**LD30049, LD30049p in Drosophila melanogaster**

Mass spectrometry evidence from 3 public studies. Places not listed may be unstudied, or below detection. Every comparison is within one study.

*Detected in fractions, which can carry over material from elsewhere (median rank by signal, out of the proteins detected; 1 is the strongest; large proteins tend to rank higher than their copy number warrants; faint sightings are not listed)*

- Kc167 cells, nucleus: rank 840 of 3600 (1 study)

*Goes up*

- fat body of third instar Drosophila melanogaster larvae | POLγ exonuclease-deficient mtDNA mutator vs tamas wild-type control | 2.4-fold (n=4)
- whole third instar Drosophila melanogaster larvae | heterozygous atg2 mutation vs mtDNA mutator alone | 1.5-fold (n=4)
- Drosophila melanogaster prepupae | Lsp2 knockdown vs control | 1.5-fold (n=6)